PF3D7_1415800 rRNA adenine N(6)-methyltransferase in Plasmodium falciparum [Q8ILT8]

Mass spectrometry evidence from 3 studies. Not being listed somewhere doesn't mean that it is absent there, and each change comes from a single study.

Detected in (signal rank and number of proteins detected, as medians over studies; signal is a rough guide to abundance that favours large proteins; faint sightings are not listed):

- asexual blood stage (Plasmodium falciparum with Homo sapiens) [#1700 of 5900 (1 study)]
- cultured cells [#1600 of 3500 (1 study)]
- gametocytes [#2200 of 4300 (1 study)]